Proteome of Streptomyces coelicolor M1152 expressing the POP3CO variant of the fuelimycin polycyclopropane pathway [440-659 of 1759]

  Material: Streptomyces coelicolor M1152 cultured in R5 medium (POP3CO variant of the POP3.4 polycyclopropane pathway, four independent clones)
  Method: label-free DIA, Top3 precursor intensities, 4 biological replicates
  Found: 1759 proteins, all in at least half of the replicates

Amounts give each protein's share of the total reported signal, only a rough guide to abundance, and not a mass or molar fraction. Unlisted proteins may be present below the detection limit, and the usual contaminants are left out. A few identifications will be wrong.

{"Symbol": "SCO7269", "Protein name": "Uncharacterized protein", "Amount (%)": 0.048, "Detected in": "4/4"}
{"Symbol": "SCO2591", "Protein name": "Putative secreted protein", "Amount (%)": 0.047, "Detected in": "4/4"}
{"Symbol": "SCO5166", "Protein name": "Putative helicase", "Amount (%)": 0.047, "Detected in": "4/4"}
{"Symbol": "SCO1548", "Protein name": "Uncharacterized protein", "Amount (%)": 0.047, "Detected in": "4/4"}
{"Symbol": "cobT", "Protein name": "Nicotinate-nucleotide--dimethylbenzimidazole phosphoribosyltransferase", "Amount (%)": 0.047, "Detected in": "4/4"}
{"Symbol": "SCO2093", "Protein name": "Uncharacterized protein", "Amount (%)": 0.047, "Detected in": "4/4"}
{"Symbol": "rpsI", "Protein name": "30S ribosomal protein S9", "Amount (%)": 0.047, "Detected in": "4/4"}
{"Symbol": "rplJ", "Protein name": "50S ribosomal protein L10", "Amount (%)": 0.046, "Detected in": "4/4"}
{"Symbol": "der", "Protein name": "", "Amount (%)": 0.046, "Detected in": "4/4"}
{"Symbol": "SCO7300", "Protein name": "Uncharacterized protein", "Amount (%)": 0.046, "Detected in": "4/4"}
{"Symbol": "hemA", "Protein name": "Glutamyl-tRNA reductase", "Amount (%)": 0.046, "Detected in": "4/4"}
{"Symbol": "SCO3197", "Protein name": "Putative 1-phosphofructokinase", "Amount (%)": 0.046, "Detected in": "4/4"}
{"Symbol": "SCO1647", "Protein name": "Uncharacterized protein", "Amount (%)": 0.045, "Detected in": "4/4"}
{"Symbol": "SCO7286", "Protein name": "Putative oxidoreducatse", "Amount (%)": 0.045, "Detected in": "4/4"}
{"Symbol": "SCO1340", "Protein name": "Uncharacterized protein", "Amount (%)": 0.045, "Detected in": "4/4"}
{"Symbol": "prcA", "Protein name": "Proteasome subunit alpha", "Amount (%)": 0.045, "Detected in": "4/4"}
{"Symbol": "SCO5783", "Protein name": "Uncharacterized protein", "Amount (%)": 0.045, "Detected in": "4/4"}
{"Symbol": "SCO2123", "Protein name": "Putative esterase/lipase", "Amount (%)": 0.045, "Detected in": "4/4"}
{"Symbol": "SCO5570", "Protein name": "Uncharacterized protein", "Amount (%)": 0.045, "Detected in": "4/4"}
{"Symbol": "SCO2548", "Protein name": "Putative Hit-family protein", "Amount (%)": 0.045, "Detected in": "4/4"}
{"Symbol": "SCO0852", "Protein name": "Putative aldolase", "Amount (%)": 0.045, "Detected in": "4/4"}
{"Symbol": "SCO2262", "Protein name": "Putative oxidoreductase", "Amount (%)": 0.044, "Detected in": "4/4"}
{"Symbol": "SCO5139", "Protein name": "Succinyl-diaminopimelate desuccinylase", "Amount (%)": 0.044, "Detected in": "4/4"}
{"Symbol": "SCO1655", "Protein name": "Putative lipoprotein oligopeptide binding protein", "Amount (%)": 0.044, "Detected in": "4/4"}
{"Symbol": "SCO1705", "Protein name": "Putative alcohol dehydrogenase (Zinc-binding)", "Amount (%)": 0.044, "Detected in": "4/4"}
{"Symbol": "cutR", "Protein name": "Transcriptional regulatory protein CutR", "Amount (%)": 0.044, "Detected in": "4/4"}
{"Symbol": "SCO6967", "Protein name": "Beta-ketoadipyl-CoA thiolase", "Amount (%)": 0.044, "Detected in": "4/4"}
{"Symbol": "SCO6218", "Protein name": "Putative phosphatase", "Amount (%)": 0.044, "Detected in": "4/4"}
{"Symbol": "SCO4583", "Protein name": "Putative polyprenyl diphosphate synthase", "Amount (%)": 0.043, "Detected in": "4/4"}
{"Symbol": "aceB", "Protein name": "Malate synthase", "Amount (%)": 0.043, "Detected in": "4/4"}
{"Symbol": "rpmC", "Protein name": "50S ribosomal protein L29", "Amount (%)": 0.043, "Detected in": "4/4"}
{"Symbol": "SCO1796", "Protein name": "Putative secreted protein", "Amount (%)": 0.043, "Detected in": "4/4"}
{"Symbol": "serC", "Protein name": "Phosphoserine aminotransferase", "Amount (%)": 0.043, "Detected in": "4/4"}
{"Symbol": "SCO4934", "Protein name": "Putative lipoprotein", "Amount (%)": 0.043, "Detected in": "4/4"}
{"Symbol": "SCO6027", "Protein name": "Acetyl-coa acetyltransferase (Thiolase)", "Amount (%)": 0.043, "Detected in": "4/4"}
{"Symbol": "hutU", "Protein name": "Urocanate hydratase", "Amount (%)": 0.043, "Detected in": "4/4"}
{"Symbol": "SCO5167", "Protein name": "Uncharacterized protein", "Amount (%)": 0.043, "Detected in": "4/4"}
{"Symbol": "SCO1952", "Protein name": "UPF0042 nucleotide-binding protein SCO1952", "Amount (%)": 0.043, "Detected in": "4/4"}
{"Symbol": "SCO0929", "Protein name": "Uncharacterized protein", "Amount (%)": 0.043, "Detected in": "4/4"}
{"Symbol": "rpsP", "Protein name": "30S ribosomal protein S16", "Amount (%)": 0.042, "Detected in": "4/4"}
{"Symbol": "SCO4086", "Protein name": "Amidophosphoribosyltransferase", "Amount (%)": 0.042, "Detected in": "4/4"}
{"Symbol": "SCO0731", "Protein name": "Putative transferase", "Amount (%)": 0.042, "Detected in": "4/4"}
{"Symbol": "SCO3848", "Protein name": "Probable serine/threonine-protein kinase SCO3848", "Amount (%)": 0.042, "Detected in": "4/4"}
{"Symbol": "dmdR1", "Protein name": "DmdR1 protein", "Amount (%)": 0.042, "Detected in": "4/4"}
{"Symbol": "SCO6638", "Protein name": "Uncharacterized protein", "Amount (%)": 0.042, "Detected in": "4/4"}
{"Symbol": "SCO3608", "Protein name": "Uncharacterized protein", "Amount (%)": 0.042, "Detected in": "4/4"}
{"Symbol": "frr", "Protein name": "Ribosome-recycling factor", "Amount (%)": 0.042, "Detected in": "4/4"}
{"Symbol": "SCO3137", "Protein name": "UDP-glucose 4-epimerase", "Amount (%)": 0.041, "Detected in": "4/4"}
{"Symbol": "acpP", "Protein name": "Acyl carrier protein", "Amount (%)": 0.041, "Detected in": "4/4"}
{"Symbol": "SCO5059", "Protein name": "Polyphosphate glucokinase", "Amount (%)": 0.041, "Detected in": "4/4"}
{"Symbol": "SCO5381", "Protein name": "Uncharacterized protein", "Amount (%)": 0.041, "Detected in": "4/4"}
{"Symbol": "SCO4869", "Protein name": "Methylmalonyl CoA mutase", "Amount (%)": 0.041, "Detected in": "4/4"}
{"Symbol": "rplU", "Protein name": "50S ribosomal protein L21", "Amount (%)": 0.041, "Detected in": "4/4"}
{"Symbol": "SCO0804", "Protein name": "Uncharacterized protein", "Amount (%)": 0.041, "Detected in": "4/4"}
{"Symbol": "thyX", "Protein name": "Thymidylate synthase ThyX", "Amount (%)": 0.041, "Detected in": "4/4"}
{"Symbol": "SCO1153", "Protein name": "Acyl-CoA thioesterase II", "Amount (%)": 0.041, "Detected in": "4/4"}
{"Symbol": "SCO1959", "Protein name": "Uncharacterized protein", "Amount (%)": 0.041, "Detected in": "4/4"}
{"Symbol": "SCO1831", "Protein name": "Putative oxidoreductase", "Amount (%)": 0.041, "Detected in": "4/4"}
{"Symbol": "SCO0462", "Protein name": "2-dehydropantoate 2-reductase", "Amount (%)": 0.04, "Detected in": "4/4"}
{"Symbol": "SCO5419", "Protein name": "Putative thioredoxin", "Amount (%)": 0.04, "Detected in": "4/4"}
{"Symbol": "SCO5646", "Protein name": "Putative solute binding lipoprotein", "Amount (%)": 0.04, "Detected in": "4/4"}
{"Symbol": "SCO0923", "Protein name": "Putative reductase flavoprotein subunit", "Amount (%)": 0.04, "Detected in": "4/4"}
{"Symbol": "SCO1654", "Protein name": "Putative two-component response regulator", "Amount (%)": 0.04, "Detected in": "4/4"}
{"Symbol": "trxA", "Protein name": "Thioredoxin-1", "Amount (%)": 0.04, "Detected in": "4/4"}
{"Symbol": "SCO2094", "Protein name": "Putative regulatory protein", "Amount (%)": 0.04, "Detected in": "4/4"}
{"Symbol": "SCO1174", "Protein name": "Probable aldehyde dehydrogenase", "Amount (%)": 0.04, "Detected in": "4/4"}
{"Symbol": "SCO3658", "Protein name": "Putative aspartate aminotransferase", "Amount (%)": 0.04, "Detected in": "4/4"}
{"Symbol": "SCO2590", "Protein name": "Putative glycosyltransferase", "Amount (%)": 0.04, "Detected in": "4/4"}
{"Symbol": "SCO1152", "Protein name": "Putative helicase", "Amount (%)": 0.04, "Detected in": "4/4"}
{"Symbol": "SCO6635", "Protein name": "Bacteriophage (PhiC31) resistance gene pglY", "Amount (%)": 0.04, "Detected in": "4/4"}
{"Symbol": "tap", "Protein name": "Tripeptidyl aminopeptidase", "Amount (%)": 0.04, "Detected in": "4/4"}
{"Symbol": "SCO2582", "Protein name": "Uncharacterized protein", "Amount (%)": 0.039, "Detected in": "4/4"}
{"Symbol": "SCO5971", "Protein name": "Uncharacterized protein", "Amount (%)": 0.039, "Detected in": "4/4"}
{"Symbol": "SCO7356", "Protein name": "Oxidoreductase", "Amount (%)": 0.039, "Detected in": "4/4"}
{"Symbol": "map", "Protein name": "Methionine aminopeptidase", "Amount (%)": 0.039, "Detected in": "4/4"}
{"Symbol": "SCO1651", "Protein name": "Uncharacterized protein", "Amount (%)": 0.039, "Detected in": "4/4"}
{"Symbol": "SCO6162", "Protein name": "Putative two-component system response regulator", "Amount (%)": 0.039, "Detected in": "4/4"}
{"Symbol": "SCO1666", "Protein name": "Putative phosphatase", "Amount (%)": 0.038, "Detected in": "4/4"}
{"Symbol": "pta", "Protein name": "Phosphate acetyltransferase", "Amount (%)": 0.038, "Detected in": "4/4"}
{"Symbol": "rpmE", "Protein name": "50S ribosomal protein L31", "Amount (%)": 0.038, "Detected in": "4/4"}
{"Symbol": "SCO4186", "Protein name": "UPF0256 protein SCO4186", "Amount (%)": 0.038, "Detected in": "4/4"}
{"Symbol": "dnaJ2", "Protein name": "Chaperone protein DnaJ 2", "Amount (%)": 0.038, "Detected in": "4/4"}
{"Symbol": "SCO2367", "Protein name": "Uncharacterized protein", "Amount (%)": 0.038, "Detected in": "4/4"}
{"Symbol": "SCO2469", "Protein name": "DnaG gene and flanking genes", "Amount (%)": 0.038, "Detected in": "4/4"}
{"Symbol": "psd", "Protein name": "Phosphatidylserine decarboxylase proenzyme", "Amount (%)": 0.038, "Detected in": "4/4"}
{"Symbol": "recA", "Protein name": "Protein RecA", "Amount (%)": 0.038, "Detected in": "4/4"}
{"Symbol": "SCO1839", "Protein name": "Putative transcriptional regulator", "Amount (%)": 0.038, "Detected in": "4/4"}
{"Symbol": "SCO1870", "Protein name": "Uncharacterized protein", "Amount (%)": 0.038, "Detected in": "4/4"}
{"Symbol": "purQ", "Protein name": "Phosphoribosylformylglycinamidine synthase subunit PurQ", "Amount (%)": 0.037, "Detected in": "4/4"}
{"Symbol": "SCO0682", "Protein name": "Uncharacterized protein", "Amount (%)": 0.037, "Detected in": "4/4"}
{"Symbol": "SCO5024", "Protein name": "Putative oxidoreductase", "Amount (%)": 0.037, "Detected in": "4/4"}
{"Symbol": "tyrS", "Protein name": "Tyrosine--tRNA ligase", "Amount (%)": 0.037, "Detected in": "4/4"}
{"Symbol": "SCO6517", "Protein name": "UvrA-like protein", "Amount (%)": 0.037, "Detected in": "4/4"}
{"Symbol": "SCO3647", "Protein name": "Uncharacterized protein", "Amount (%)": 0.037, "Detected in": "4/4"}
{"Symbol": "trpC1", "Protein name": "Indole-3-glycerol phosphate synthase 1", "Amount (%)": 0.037, "Detected in": "4/4"}
{"Symbol": "cysS", "Protein name": "Cysteine--tRNA ligase", "Amount (%)": 0.037, "Detected in": "4/4"}
{"Symbol": "nuoD2", "Protein name": "NADH-quinone oxidoreductase subunit D 2", "Amount (%)": 0.037, "Detected in": "4/4"}
{"Symbol": "SCO4352", "Protein name": "Putative oxidoreductase", "Amount (%)": 0.037, "Detected in": "4/4"}
{"Symbol": "SCO5704", "Protein name": "Putative transcriptional termination/antitermination factor", "Amount (%)": 0.037, "Detected in": "4/4"}
{"Symbol": "SCO2627", "Protein name": "Putative sugar-phosphate isomerase", "Amount (%)": 0.036, "Detected in": "4/4"}
{"Symbol": "SCO1424", "Protein name": "Uncharacterized protein", "Amount (%)": 0.036, "Detected in": "4/4"}
{"Symbol": "SCO0563", "Protein name": "Uncharacterized protein", "Amount (%)": 0.036, "Detected in": "4/4"}
{"Symbol": "SCO3793", "Protein name": "Uncharacterized protein", "Amount (%)": 0.036, "Detected in": "4/4"}
{"Symbol": "SCO5510", "Protein name": "Putative dehydrogenase", "Amount (%)": 0.036, "Detected in": "4/4"}
{"Symbol": "SCO5875", "Protein name": "Putative potassium uptake protein", "Amount (%)": 0.036, "Detected in": "4/4"}
{"Symbol": "SCO3673", "Protein name": "Putative iron-sulphur-binding reductase", "Amount (%)": 0.036, "Detected in": "4/4"}
{"Symbol": "SCO3542", "Protein name": "dTMP kinase", "Amount (%)": 0.036, "Detected in": "4/4"}
{"Symbol": "SCO5398", "Protein name": "Uncharacterized protein", "Amount (%)": 0.035, "Detected in": "4/4"}
{"Symbol": "SCO3800", "Protein name": "Putative acyl-CoA dehydrogenase", "Amount (%)": 0.035, "Detected in": "4/4"}
{"Symbol": "SCO7655", "Protein name": "Putative oxidoreductase", "Amount (%)": 0.035, "Detected in": "4/4"}
{"Symbol": "trpD1", "Protein name": "Anthranilate phosphoribosyltransferase 1", "Amount (%)": 0.035, "Detected in": "4/4"}
{"Symbol": "SCO1384", "Protein name": "Uncharacterized protein", "Amount (%)": 0.035, "Detected in": "4/4"}
{"Symbol": "mqnC", "Protein name": "Cyclic dehypoxanthine futalosine synthase", "Amount (%)": 0.035, "Detected in": "4/4"}
{"Symbol": "SCO4927", "Protein name": "Putative ligase", "Amount (%)": 0.035, "Detected in": "4/4"}
{"Symbol": "SCO3060", "Protein name": "N5-carboxyaminoimidazole ribonucleotide synthase", "Amount (%)": 0.035, "Detected in": "4/4"}
{"Symbol": "SCO7271", "Protein name": "Putative ion channel subunit", "Amount (%)": 0.035, "Detected in": "4/4"}
{"Symbol": "SCO5519", "Protein name": "Uncharacterized protein", "Amount (%)": 0.034, "Detected in": "4/4"}
{"Symbol": "SCO1768", "Protein name": "Pseudouridine synthase", "Amount (%)": 0.034, "Detected in": "4/4"}
{"Symbol": "SCO1544", "Protein name": "Uncharacterized protein", "Amount (%)": 0.034, "Detected in": "4/4"}
{"Symbol": "adk", "Protein name": "Adenylate kinase", "Amount (%)": 0.034, "Detected in": "4/4"}
{"Symbol": "mqnA", "Protein name": "Chorismate dehydratase", "Amount (%)": 0.034, "Detected in": "4/4"}
{"Symbol": "SCO1750", "Protein name": "Putative acyl CoA dehydrogenase", "Amount (%)": 0.034, "Detected in": "4/4"}
{"Symbol": "SCO4077", "Protein name": "Uncharacterized protein", "Amount (%)": 0.034, "Detected in": "4/4"}
{"Symbol": "rpsK", "Protein name": "30S ribosomal protein S11", "Amount (%)": 0.034, "Detected in": "3/4"}
{"Symbol": "SCO1793", "Protein name": "Putative secreted protein", "Amount (%)": 0.034, "Detected in": "4/4"}
{"Symbol": "ftsY", "Protein name": "Signal recognition particle receptor FtsY", "Amount (%)": 0.033, "Detected in": "4/4"}
{"Symbol": "hemL", "Protein name": "Glutamate-1-semialdehyde 2,1-aminomutase", "Amount (%)": 0.033, "Detected in": "4/4"}
{"Symbol": "SCO2494", "Protein name": "Putative pyruvate phosphate dikinase", "Amount (%)": 0.033, "Detected in": "4/4"}
{"Symbol": "recN", "Protein name": "DNA repair protein RecN", "Amount (%)": 0.033, "Detected in": "4/4"}
{"Symbol": "ligA1", "Protein name": "DNA ligase 1", "Amount (%)": 0.033, "Detected in": "4/4"}
{"Symbol": "SCO4314", "Protein name": "Uncharacterized protein", "Amount (%)": 0.033, "Detected in": "4/4"}
{"Symbol": "hutH", "Protein name": "Histidine ammonia-lyase", "Amount (%)": 0.033, "Detected in": "4/4"}
{"Symbol": "SCO4800", "Protein name": "Isobutiryl CoA mutase, small subunit", "Amount (%)": 0.033, "Detected in": "4/4"}
{"Symbol": "SCO2077", "Protein name": "Uncharacterized protein", "Amount (%)": 0.033, "Detected in": "4/4"}
{"Symbol": "SCO2045", "Protein name": "Uncharacterized protein", "Amount (%)": 0.033, "Detected in": "4/4"}
{"Symbol": "ilvD", "Protein name": "Dihydroxy-acid dehydratase", "Amount (%)": 0.033, "Detected in": "4/4"}
{"Symbol": "SCO6772", "Protein name": "Uncharacterized protein", "Amount (%)": 0.033, "Detected in": "4/4"}
{"Symbol": "murE", "Protein name": "UDP-N-acetylmuramoyl-L-alanyl-D-glutamate--2,6-diaminopimelate ligase", "Amount (%)": 0.033, "Detected in": "4/4"}
{"Symbol": "SCO3617", "Protein name": "Uncharacterized protein", "Amount (%)": 0.033, "Detected in": "4/4"}
{"Symbol": "SCO3198", "Protein name": "Putative deoR-family transcriptional regulator", "Amount (%)": 0.032, "Detected in": "4/4"}
{"Symbol": "SCO4293", "Protein name": "Putative threonine synthase", "Amount (%)": 0.032, "Detected in": "4/4"}
{"Symbol": "SCO1453", "Protein name": "Uncharacterized protein", "Amount (%)": 0.032, "Detected in": "4/4"}
{"Symbol": "SCO4913", "Protein name": "Putative aldehyde dehydrogenase", "Amount (%)": 0.032, "Detected in": "4/4"}
{"Symbol": "SCO2300", "Protein name": "Uncharacterized protein", "Amount (%)": 0.032, "Detected in": "4/4"}
{"Symbol": "SCO6005", "Protein name": "Putative lipoprotein", "Amount (%)": 0.032, "Detected in": "4/4"}
{"Symbol": "disA", "Protein name": "DNA integrity scanning protein DisA", "Amount (%)": 0.032, "Detected in": "4/4"}
{"Symbol": "SCO6824", "Protein name": "Putative phosphonopyruvate decarboxylase", "Amount (%)": 0.031, "Detected in": "4/4"}
{"Symbol": "SCO1772", "Protein name": "Putative partitioning or sporulation protein", "Amount (%)": 0.031, "Detected in": "4/4"}
{"Symbol": "SCO1346", "Protein name": "Putative 3-oxoacyl-[acyl-carrier protein] reductase", "Amount (%)": 0.031, "Detected in": "4/4"}
{"Symbol": "SCO1775", "Protein name": "Uncharacterized protein", "Amount (%)": 0.031, "Detected in": "4/4"}
{"Symbol": "SCO3834", "Protein name": "Putative 3-Hydroxyacyl-CoA dehydrogenase", "Amount (%)": 0.031, "Detected in": "4/4"}
{"Symbol": "SCO0763", "Protein name": "Putative oxidoreductase", "Amount (%)": 0.03, "Detected in": "4/4"}
{"Symbol": "SCO2532", "Protein name": "PhoH-like protein", "Amount (%)": 0.03, "Detected in": "4/4"}
{"Symbol": "uvrB", "Protein name": "UvrABC system protein B", "Amount (%)": 0.03, "Detected in": "4/4"}
{"Symbol": "SCO5660", "Protein name": "Putative secreted peptidase", "Amount (%)": 0.03, "Detected in": "4/4"}
{"Symbol": "SCO4471", "Protein name": "Putative secreted protein", "Amount (%)": 0.03, "Detected in": "4/4"}
{"Symbol": "SCO1212", "Protein name": "Putative ligase", "Amount (%)": 0.03, "Detected in": "4/4"}
{"Symbol": "SCO2900", "Protein name": "Putative membrane protein", "Amount (%)": 0.03, "Detected in": "4/4"}
{"Symbol": "SCO2105", "Protein name": "Putative transcriptional regulatory protein", "Amount (%)": 0.03, "Detected in": "4/4"}
{"Symbol": "hisD", "Protein name": "Histidinol dehydrogenase", "Amount (%)": 0.03, "Detected in": "4/4"}
{"Symbol": "SCO2949", "Protein name": "UDP-N-acetylglucosamine 1-carboxyvinyltransferase", "Amount (%)": 0.03, "Detected in": "4/4"}
{"Symbol": "SCO5748", "Protein name": "Histidine kinase", "Amount (%)": 0.03, "Detected in": "4/4"}
{"Symbol": "SCO2380", "Protein name": "Uncharacterized protein", "Amount (%)": 0.03, "Detected in": "4/4"}
{"Symbol": "SCO2387", "Protein name": "Malonyl CoA-acyl carrier protein transacylase", "Amount (%)": 0.029, "Detected in": "4/4"}
{"Symbol": "SCO6195", "Protein name": "Putative acetyl-coenzyme A synthetase", "Amount (%)": 0.029, "Detected in": "4/4"}
{"Symbol": "SCO1182", "Protein name": "Uncharacterized protein", "Amount (%)": 0.029, "Detected in": "4/4"}
{"Symbol": "mqnE", "Protein name": "Aminodeoxyfutalosine synthase", "Amount (%)": 0.029, "Detected in": "4/4"}
{"Symbol": "aroA1", "Protein name": "3-phosphoshikimate 1-carboxyvinyltransferase 1", "Amount (%)": 0.029, "Detected in": "4/4"}
{"Symbol": "SCO1213", "Protein name": "Uncharacterized protein", "Amount (%)": 0.029, "Detected in": "4/4"}
{"Symbol": "SCO2761", "Protein name": "Putative secreted tripeptidyl aminopeptidase", "Amount (%)": 0.029, "Detected in": "3/4"}
{"Symbol": "SCO1563", "Protein name": "Putative acetyltransferase", "Amount (%)": 0.029, "Detected in": "4/4"}
{"Symbol": "SCO4683", "Protein name": "Glutamate dehydrogenase", "Amount (%)": 0.029, "Detected in": "4/4"}
{"Symbol": "SCO4493", "Protein name": "Putative asnC-family transcriptional regulator", "Amount (%)": 0.029, "Detected in": "4/4"}
{"Symbol": "SCO2314", "Protein name": "Putative integral membrane protein", "Amount (%)": 0.029, "Detected in": "4/4"}
{"Symbol": "rpmF1", "Protein name": "50S ribosomal protein L32-1", "Amount (%)": 0.029, "Detected in": "4/4"}
{"Symbol": "SCO6445", "Protein name": "Putative inositol monophosphatase", "Amount (%)": 0.029, "Detected in": "4/4"}
{"Symbol": "SCO5122", "Protein name": "Putative peptidase", "Amount (%)": 0.029, "Detected in": "4/4"}
{"Symbol": "prsH", "Protein name": "Anti-sigma factor", "Amount (%)": 0.029, "Detected in": "4/4"}
{"Symbol": "SCO6820", "Protein name": "Putative oxidoreductase", "Amount (%)": 0.028, "Detected in": "4/4"}
{"Symbol": "SCO6788", "Protein name": "Probable acetyl coA acetyltransferase (Thiolase)", "Amount (%)": 0.028, "Detected in": "4/4"}
{"Symbol": "SCO4919", "Protein name": "Putative oxidoreductase", "Amount (%)": 0.028, "Detected in": "4/4"}
{"Symbol": "SCO6663", "Protein name": "Transketolase B", "Amount (%)": 0.028, "Detected in": "4/4"}
{"Symbol": "SCO3887", "Protein name": "Putative partitioning or sporulation protein", "Amount (%)": 0.028, "Detected in": "4/4"}
{"Symbol": "SCO2067", "Protein name": "Putative membrane protein", "Amount (%)": 0.028, "Detected in": "4/4"}
{"Symbol": "SCO3950", "Protein name": "Uncharacterized protein", "Amount (%)": 0.028, "Detected in": "4/4"}
{"Symbol": "SCO5260", "Protein name": "Secreted protein", "Amount (%)": 0.028, "Detected in": "4/4"}
{"Symbol": "SCO5283", "Protein name": "Putative two-component system response regulator", "Amount (%)": 0.028, "Detected in": "4/4"}
{"Symbol": "SCO2129", "Protein name": "Uncharacterized protein", "Amount (%)": 0.028, "Detected in": "4/4"}
{"Symbol": "qcrB", "Protein name": "Ubiquinol-cytochrome c reductase cytochrome b subunit", "Amount (%)": 0.028, "Detected in": "4/4"}
{"Symbol": "SCO3577", "Protein name": "Putative ion-transporting ATPase", "Amount (%)": 0.028, "Detected in": "4/4"}
{"Symbol": "SCO3951", "Protein name": "Uncharacterized protein", "Amount (%)": 0.028, "Detected in": "4/4"}
{"Symbol": "SCO4914", "Protein name": "Deoxyribose-phosphate aldolase", "Amount (%)": 0.028, "Detected in": "4/4"}
{"Symbol": "SCO4179", "Protein name": "UPF0678 fatty acid-binding protein-like protein SCO4179", "Amount (%)": 0.028, "Detected in": "4/4"}
{"Symbol": "trkA", "Protein name": "Trk system potassium uptake protein TrkA", "Amount (%)": 0.028, "Detected in": "4/4"}
{"Symbol": "SCO1669", "Protein name": "Putative ATP/GTP-binding protein", "Amount (%)": 0.028, "Detected in": "4/4"}
{"Symbol": "rpmB1", "Protein name": "50S ribosomal protein L28-1", "Amount (%)": 0.028, "Detected in": "3/4"}
{"Symbol": "SCO6745", "Protein name": "Uncharacterized protein", "Amount (%)": 0.027, "Detected in": "4/4"}
{"Symbol": "SCO3052", "Protein name": "Putative UDP-glucose 6-dehydrogenase", "Amount (%)": 0.027, "Detected in": "4/4"}
{"Symbol": "rpsR1", "Protein name": "30S ribosomal protein S18 1", "Amount (%)": 0.027, "Detected in": "4/4"}
{"Symbol": "SCO6968", "Protein name": "Probable long-chain-fatty-acid-CoA ligase", "Amount (%)": 0.027, "Detected in": "4/4"}
{"Symbol": "glmM", "Protein name": "Phosphoglucosamine mutase", "Amount (%)": 0.027, "Detected in": "4/4"}
{"Symbol": "hmgA", "Protein name": "Homogentisate 1,2-dioxygenase", "Amount (%)": 0.027, "Detected in": "4/4"}
{"Symbol": "SCO2771", "Protein name": "Uncharacterized phosphatase SCO2771", "Amount (%)": 0.027, "Detected in": "4/4"}
{"Symbol": "SCO2546", "Protein name": "Adenine deaminase", "Amount (%)": 0.027, "Detected in": "4/4"}
{"Symbol": "SCO6267", "Protein name": "Uncharacterized protein", "Amount (%)": 0.027, "Detected in": "4/4"}
{"Symbol": "SCO5186", "Protein name": "Uncharacterized protein", "Amount (%)": 0.026, "Detected in": "4/4"}
{"Symbol": "SCO4328", "Protein name": "Putative lipoprotein", "Amount (%)": 0.026, "Detected in": "4/4"}
{"Symbol": "rpmI", "Protein name": "50S ribosomal protein L35", "Amount (%)": 0.026, "Detected in": "4/4"}
{"Symbol": "SCO4006", "Protein name": "Putative fatty acid CoA ligase", "Amount (%)": 0.026, "Detected in": "4/4"}
{"Symbol": "SCO3545", "Protein name": "Putative transferase", "Amount (%)": 0.026, "Detected in": "4/4"}
{"Symbol": "rsfS", "Protein name": "Ribosomal silencing factor RsfS", "Amount (%)": 0.026, "Detected in": "4/4"}
{"Symbol": "SCO3958", "Protein name": "ABC transporter ATP-binding protein", "Amount (%)": 0.026, "Detected in": "4/4"}
{"Symbol": "SCO2098", "Protein name": "Putative methyltransferase", "Amount (%)": 0.026, "Detected in": "4/4"}
{"Symbol": "SCO5257", "Protein name": "Methyltransferase", "Amount (%)": 0.026, "Detected in": "4/4"}
{"Symbol": "apeB", "Protein name": "Probable M18 family aminopeptidase 2", "Amount (%)": 0.026, "Detected in": "4/4"}
{"Symbol": "SCO2634", "Protein name": "Uncharacterized protein", "Amount (%)": 0.026, "Detected in": "4/4"}
{"Symbol": "SCO7657", "Protein name": "Putative secreted protein", "Amount (%)": 0.026, "Detected in": "4/4"}
{"Symbol": "SCO1463", "Protein name": "Putative transcriptional regulator", "Amount (%)": 0.026, "Detected in": "4/4"}
{"Symbol": "SCO3059", "Protein name": "N5-carboxyaminoimidazole ribonucleotide mutase", "Amount (%)": 0.026, "Detected in": "4/4"}
{"Symbol": "SCO3182", "Protein name": "UTP--glucose-1-phosphate uridylyltransferase", "Amount (%)": 0.026, "Detected in": "4/4"}